# Pseudomonas aeruginosa PA14_72110 DUF4105 domain-containing protein [A0A0H2ZIM4]

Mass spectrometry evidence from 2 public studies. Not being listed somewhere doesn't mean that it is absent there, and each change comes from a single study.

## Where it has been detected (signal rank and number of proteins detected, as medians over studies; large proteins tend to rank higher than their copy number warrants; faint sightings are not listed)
* cultured cells: no. 2900 of 4400 (1 study)

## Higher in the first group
* 24 h carbon starvation (after nitrogen starvation) vs 48 h nitrogen starvation, in Pseudomonas aeruginosa UCBPP-PA14 cells in MOPS minimal medium: 1.8× (n=4)
* nutrient-replete growth vs 48 h nitrogen starvation, in Pseudomonas aeruginosa UCBPP-PA14 cells in MOPS minimal medium: 3.6× (n=4)

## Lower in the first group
* 10 µM calprotectin vs untreated, in Pseudomonas aeruginosa PA14 cells grown in metal-replete chemically defined medium: 2.3× (n=5)